== Proteins in human HCT116 colon carcinoma cells [1-229 of 2296] ==

HCT116 is a widely used human colorectal carcinoma cell line. Here it was cultured and lysed alongside a panel of pancreatic cancer lines as a reference, and whole-cell lysate proteins were measured by label-free mass spectrometry.

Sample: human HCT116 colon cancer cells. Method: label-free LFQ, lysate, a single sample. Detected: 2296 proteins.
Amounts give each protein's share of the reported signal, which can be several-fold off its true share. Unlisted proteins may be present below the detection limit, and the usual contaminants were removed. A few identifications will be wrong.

* ACTG1 (Actin, cytoplasmic 2) | 5.8%
* HSP90AA1/HSP90AA5P/HSP90AA2P/… (Heat shock protein HSP 90-alpha) | 2.7%
* GAPDH (Glyceraldehyde-3-phosphate dehydrogenase) | 2.4%
* HSP90AB1/HSP90AB3P (Heat shock protein HSP 90-beta) | 2.1%
* EEF1A1/EEF1A1P5 (Elongation factor 1-alpha 1) | 2%
* ENO1 (Alpha-enolase) | 1.7%
* HSPA8 (Heat shock cognate 71 kDa protein) | 1.5%
* HSPD1 (60 kDa heat shock protein, mitochondrial) | 1.4%
* H2BC21/H2BC11/H2BC3/… (Histone H2B type 2-E) | 1.3%
* EEF2 (Elongation factor 2) | 1.2%
* PKM/PKLR (Pyruvate kinase PKM) | 1.2%
* KRT8 (Keratin, type II cytoskeletal 8) | 1.2%
* TUBA1B/TUBA4B (Tubulin alpha-1B chain) | 1.1%
* TUBB4B (Tubulin beta-4B chain) | 1.1%
* TPI1 (Triosephosphate isomerase) | 0.88%
* ALDOA (Fructose-bisphosphate aldolase A) | 0.83%
* NCL (Nucleolin) | 0.75%
* PPIA/PPIAL4F/PPIAL4C/… (Peptidyl-prolyl cis-trans isomerase A) | 0.75%
* PRDX1 (Peroxiredoxin-1) | 0.73%
* FASN (Fatty acid synthase) | 0.7%
* NPM1 (Nucleophosmin) | 0.68%
* HSPA5 (Endoplasmic reticulum chaperone BiP) | 0.66%
* LDHA/LDHAL6A (L-lactate dehydrogenase A chain) | 0.64%
* HSPA1A/HSPA1B (Heat shock 70 kDa protein 1A) | 0.62%
* EZR (Ezrin) | 0.59%
* H2AX (Histone H2AX) | 0.56%
* YWHAZ (14-3-3 protein zeta/delta) | 0.56%
* KRT18 (Keratin, type I cytoskeletal 18) | 0.55%
* ANXA1 (Annexin A1) | 0.51%
* HNRNPA2B1 (Heterogeneous nuclear ribonucleoproteins A2/B1) | 0.51%
* ANXA2/ANXA2P2 (Annexin A2) | 0.51%
* HSP90B1 (Endoplasmin) | 0.5%
* ACTN4/ACTN3 (Alpha-actinin-4) | 0.48%
* LDHB (L-lactate dehydrogenase B chain) | 0.48%
* LMNA/SPATA1 (Prelamin-A/C) | 0.47%
* NME2/NME2P1 (Nucleoside diphosphate kinase B) | 0.47%
* PFN1 (Profilin-1) | 0.45%
* H4C1 (Histone H4) | 0.45%
* CFL1 (Cofilin-1) | 0.42%
* HNRNPA1 (Heterogeneous nuclear ribonucleoprotein A1) | 0.41%
* HNRNPK (Heterogeneous nuclear ribonucleoprotein K) | 0.41%
* YWHAE (14-3-3 protein epsilon) | 0.39%
* MYH9/ACIN1/MYH7/… (Myosin-9) | 0.38%
* CSE1L (Exportin-2) | 0.35%
* EIF4A1 (Eukaryotic initiation factor 4A-I) | 0.35%
* CCT2 (T-complex protein 1 subunit beta) | 0.35%
* HSPE1 (10 kDa heat shock protein, mitochondrial) | 0.34%
* HSPA9 (Stress-70 protein, mitochondrial) | 0.34%
* ACTA2/ACTG2 (Actin, aortic smooth muscle) | 0.33%
* ATP5F1B (ATP synthase F(1) complex subunit beta, mitochondrial) | 0.33%
* H2AC7 (Histone H2A type 1-D) | 0.33%
* RPL4 (Large ribosomal subunit protein uL4) | 0.33%
* P4HB (Protein disulfide-isomerase) | 0.32%
* RACK1 (Small ribosomal subunit protein RACK1) | 0.31%
* PGK1 (Phosphoglycerate kinase 1) | 0.31%
* HSPB1 (Heat shock protein beta-1) | 0.3%
* STIP1 (Stress-induced-phosphoprotein 1) | 0.3%
* ATP5F1A (ATP synthase F(1) complex subunit alpha, mitochondrial) | 0.3%
* EIF5A/EIF5AL1/EIF5A2 (Eukaryotic translation initiation factor 5A-1) | 0.29%
* PTMA (Prothymosin alpha) | 0.29%
* CCT8 (T-complex protein 1 subunit theta) | 0.27%
* TKT (Transketolase) | 0.27%
* EEF1G (Elongation factor 1-gamma) | 0.26%
* FLNA (Filamin-A) | 0.26%
* CLTC (Clathrin heavy chain 1) | 0.26%
* MDH2 (Malate dehydrogenase, mitochondrial) | 0.26%
* HNRNPM (Heterogeneous nuclear ribonucleoprotein M) | 0.26%
* FABP5/FABP5P3 (Fatty acid-binding protein 5) | 0.26%
* CALM3/CALM2/CALM1/… (Calmodulin-3) | 0.25%
* PABPC1/PABPC3/PABPC1L/… (Polyadenylate-binding protein 1) | 0.25%
* GSTP1 (Glutathione S-transferase P) | 0.25%
* HNRNPU (Heterogeneous nuclear ribonucleoprotein U) | 0.25%
* FSCN1 (Fascin) | 0.24%
* PLEC (Plectin) | 0.24%
* CALR (Calreticulin) | 0.24%
* H2BC4/H2BC12/H2BC14/… (Histone H2B type 1-C/E/F/G/I) | 0.24%
* CCT4 (T-complex protein 1 subunit delta) | 0.23%
* RPL3/RPL3L (Large ribosomal subunit protein uL3) | 0.23%
* RPS8 (Small ribosomal subunit protein eS8) | 0.23%
* RPLP2/RPLP1 (Large ribosomal subunit protein P2) | 0.23%
* CCT5 (T-complex protein 1 subunit epsilon) | 0.22%
* TPM3 (Tropomyosin alpha-3 chain) | 0.22%
* PDIA3 (Protein disulfide-isomerase A3) | 0.22%
* CCT7 (T-complex protein 1 subunit eta) | 0.22%
* RPS3A (Small ribosomal subunit protein eS1) | 0.21%
* PGAM1/PGAM2/PGAM4 (Phosphoglycerate mutase 1) | 0.21%
* RPL6 (Large ribosomal subunit protein eL6) | 0.21%
* HNRNPC (Heterogeneous nuclear ribonucleoproteins C1/C2) | 0.21%
* TUBB/TUBB8B (Tubulin beta chain) | 0.21%
* CCT6A (T-complex protein 1 subunit zeta) | 0.21%
* H3-3A (Histone H3.3) | 0.21%
* HSPA4 (Heat shock 70 kDa protein 4) | 0.21%
* XRCC5 (X-ray repair cross-complementing protein 5) | 0.21%
* LGALS1 (Galectin-1) | 0.2%
* PHB1 (Prohibitin 1) | 0.2%
* UBA1 (Ubiquitin-like modifier-activating enzyme 1) | 0.2%
* RPS3 (Small ribosomal subunit protein uS3) | 0.2%
* PA2G4 (Proliferation-associated protein 2G4) | 0.2%
* RPL7 (Large ribosomal subunit protein uL30) | 0.2%
* PREP (Prolyl endopeptidase) | 0.2%
* RAN (GTP-binding nuclear protein Ran) | 0.19%
* MSN (Moesin) | 0.19%
* TMSB10/TMSB4Y (Thymosin beta-10) | 0.19%
* HNRNPH1 (Heterogeneous nuclear ribonucleoprotein H) | 0.19%
* RPL7A (Large ribosomal subunit protein eL8) | 0.19%
* VCP (Transitional endoplasmic reticulum ATPase) | 0.19%
* RPSA (Small ribosomal subunit protein uS2) | 0.19%
* RPS12 (Small ribosomal subunit protein eS12) | 0.18%
* DDX5 (Probable ATP-dependent RNA helicase DDX5) | 0.18%
* GPI/SIX5 (Glucose-6-phosphate isomerase) | 0.18%
* PTBP1 (Polypyrimidine tract-binding protein 1) | 0.18%
* RPS7 (Small ribosomal subunit protein eS7) | 0.18%
* PARK7 (Parkinson disease protein 7) | 0.17%
* RPL5 (Large ribosomal subunit protein uL18) | 0.17%
* CCT3 (T-complex protein 1 subunit gamma) | 0.17%
* RPS2 (Small ribosomal subunit protein uS5) | 0.17%
* SFPQ (Splicing factor, proline- and glutamine-rich) | 0.17%
* SYNCRIP (Heterogeneous nuclear ribonucleoprotein Q) | 0.17%
* PDIA4 (Protein disulfide-isomerase A4) | 0.17%
* AKAP12 (A-kinase anchor protein 12) | 0.16%
* SFN (14-3-3 protein sigma) | 0.16%
* AHSA1 (Activator of 90 kDa heat shock protein ATPase homolog 1) | 0.16%
* RPL12 (Large ribosomal subunit protein uL11) | 0.16%
* PAICS (Bifunctional phosphoribosylaminoimidazole carboxylase/phosphoribosylaminoimidazole succinocarboxamide synthetase) | 0.16%
* RPS4X (Small ribosomal subunit protein eS4, X isoform) | 0.16%
* AHCY (Adenosylhomocysteinase) | 0.15%
* SLC25A6 (ADP/ATP translocase 3) | 0.15%
* FLNB (Filamin-B) | 0.15%
* TUFM (Elongation factor Tu, mitochondrial) | 0.15%
* IMPDH2 (Inosine-5'-monophosphate dehydrogenase 2) | 0.15%
* EEF1D (Elongation factor 1-delta) | 0.15%
* RPS9 (Small ribosomal subunit protein uS4) | 0.15%
* MT2A/MT1G/MT1H/… (Metallothionein-2) | 0.14%
* CLIC1 (Chloride intracellular channel protein 1) | 0.14%
* HMGB1/HMGB1P1 (High mobility group protein B1) | 0.14%
* XRCC6 (X-ray repair cross-complementing protein 6) | 0.14%
* TCP1 (T-complex protein 1 subunit alpha) | 0.14%
* RPLP0/RPLP0P6 (Large ribosomal subunit protein uL10) | 0.14%
* LRPPRC (Leucine-rich PPR motif-containing protein, mitochondrial) | 0.14%
* PCNA (Proliferating cell nuclear antigen) | 0.14%
* CKB/CKM (Creatine kinase B-type) | 0.13%
* ACLY (ATP-citrate synthase) | 0.13%
* KPNB1 (Importin subunit beta-1) | 0.13%
* RPL13 (Large ribosomal subunit protein eL13) | 0.13%
* TRMT112 (Multifunctional methyltransferase subunit TRM112-like protein) | 0.13%
* ANXA5 (Annexin A5) | 0.13%
* TFRC/TFR2 (Transferrin receptor protein 1) | 0.13%
* FKBP4 (Peptidyl-prolyl cis-trans isomerase FKBP4) | 0.13%
* RPL8 (Large ribosomal subunit protein uL2) | 0.13%
* RPS5 (Small ribosomal subunit protein uS7) | 0.12%
* HNRNPA3 (Heterogeneous nuclear ribonucleoprotein A3) | 0.12%
* DHRS2 (Dehydrogenase/reductase SDR family member 2, mitochondrial) | 0.12%
* HNRNPD (Heterogeneous nuclear ribonucleoprotein D0) | 0.12%
* PRDX6 (Peroxiredoxin-6) | 0.12%
* H1-4 (Histone H1.4) | 0.12%
* PHB2 (Prohibitin-2) | 0.12%
* PPIB (Peptidyl-prolyl cis-trans isomerase B) | 0.12%
* LMNB1 (Lamin-B1) | 0.12%
* DYNC1H1 (Cytoplasmic dynein 1 heavy chain 1) | 0.12%
* RPS18 (Small ribosomal subunit protein uS13) | 0.12%
* PGD (6-phosphogluconate dehydrogenase, decarboxylating) | 0.12%
* PSMD2 (26S proteasome non-ATPase regulatory subunit 2) | 0.12%
* EPRS1 (Bifunctional glutamate/proline--tRNA ligase) | 0.12%
* RPS19 (Small ribosomal subunit protein eS19) | 0.12%
* EEF1B2 (Elongation factor 1-beta) | 0.11%
* CAP1 (Adenylyl cyclase-associated protein 1) | 0.11%
* RPL10/RPL10L (Large ribosomal subunit protein uL16) | 0.11%
* VDAC1 (Non-selective voltage-gated ion channel VDAC1) | 0.11%
* HNRNPL (Heterogeneous nuclear ribonucleoprotein L) | 0.11%
* PPA1 (Inorganic pyrophosphatase) | 0.11%
* GDI2 (Rab GDP dissociation inhibitor beta) | 0.11%
* RPLP1 (Large ribosomal subunit protein P1) | 0.11%
* PCBP2 (Poly(rC)-binding protein 2) | 0.11%
* PRDX3 (Thioredoxin-dependent peroxide reductase, mitochondrial) | 0.11%
* PRKDC (DNA-dependent protein kinase catalytic subunit) | 0.11%
* MYL6 (Myosin light polypeptide 6) | 0.1%
* VCL (Vinculin) | 0.1%
* KHSRP (Far upstream element-binding protein 2) | 0.1%
* RPS13 (Small ribosomal subunit protein uS15) | 0.1%
* RPL10A (Large ribosomal subunit protein uL1) | 0.1%
* PDLIM5 (PDZ and LIM domain protein 5) | 0.1%
* MDH1 (Malate dehydrogenase, cytoplasmic) | 0.1%
* RPL18A (Large ribosomal subunit protein eL20) | 0.1%
* RPS11 (Small ribosomal subunit protein uS17) | 0.1%
* RPS6 (Small ribosomal subunit protein eS6) | 0.1%
* PRDX2 (Peroxiredoxin-2) | 0.1%
* TRIM28 (Transcription intermediary factor 1-beta) | 0.1%
* CACYBP (Calcyclin-binding protein) | 0.099%
* RPL28 (Large ribosomal subunit protein eL28) | 0.099%
* MATR3 (Matrin-3) | 0.099%
* MIF (Macrophage migration inhibitory factor) | 0.099%
* RPL17 (Large ribosomal subunit protein uL22) | 0.097%
* PPP2R1A (Serine/threonine-protein phosphatase 2A 65 kDa regulatory subunit A alpha isoform) | 0.097%
* DDX39B (Spliceosome RNA helicase DDX39B) | 0.097%
* CPOX (Oxygen-dependent coproporphyrinogen-III oxidase, mitochondrial) | 0.097%
* RPL13A/RPL13AP3 (Large ribosomal subunit protein uL13) | 0.095%
* PTGES3 (Prostaglandin E synthase 3) | 0.095%
* NONO (Non-POU domain-containing octamer-binding protein) | 0.095%
* TXN (Thioredoxin) | 0.094%
* ARHGDIA (Rho GDP-dissociation inhibitor 1) | 0.092%
* EEF1A2 (Elongation factor 1-alpha 2) | 0.091%
* RPL15 (Large ribosomal subunit protein eL15) | 0.091%
* ATIC (Bifunctional purine biosynthesis protein ATIC) | 0.091%
* RPL23A/ZNF622 (Large ribosomal subunit protein uL23) | 0.09%
* DHX9 (ATP-dependent RNA helicase A) | 0.089%
* YBX1 (Y-box-binding protein 1) | 0.089%
* EIF4G1 (Eukaryotic translation initiation factor 4 gamma 1) | 0.089%
* RPL11 (Large ribosomal subunit protein uL5) | 0.088%
* TLN1 (Talin-1) | 0.088%
* RPL32 (Large ribosomal subunit protein eL32) | 0.088%
* RPL18 (Large ribosomal subunit protein eL18) | 0.087%
* RPS25 (Small ribosomal subunit protein eS25) | 0.087%
* RPL9 (Large ribosomal subunit protein uL6) | 0.085%
* VIM/PRPH/DES/… (Vimentin) | 0.085%
* YWHAQ (14-3-3 protein theta) | 0.084%
* PEBP1 (Phosphatidylethanolamine-binding protein 1) | 0.083%
* EIF4A3 (Eukaryotic initiation factor 4A-III) | 0.083%
* ST13/ST13P5/ST13P4 (Hsc70-interacting protein) | 0.083%
* EFTUD2 (116 kDa U5 small nuclear ribonucleoprotein component) | 0.083%
* SET (Protein SET) | 0.082%
* RPL34 (Large ribosomal subunit protein eL34) | 0.082%
* CBX3 (Chromobox protein homolog 3) | 0.081%
* S100A6 (Protein S100-A6) | 0.081%
* RPS16 (Small ribosomal subunit protein uS9) | 0.08%
* RPL27 (Large ribosomal subunit protein eL27) | 0.079%
* ACAT1 (Acetyl-CoA acetyltransferase, mitochondrial) | 0.079%
* TPT1/TPT1P8 (Translationally-controlled tumor protein) | 0.078%
* RUVBL1 (RuvB-like 1) | 0.078%
* RPL19 (Large ribosomal subunit protein eL19) | 0.078%

The most abundant proteins are housekeeping ones: actin, HSP90 isoforms, glycolytic enzymes and translation elongation factors. Keratins 8 and 18 mark the epithelial origin of the line. The smooth-muscle actin entry most likely reflects peptides shared with cytoplasmic actins.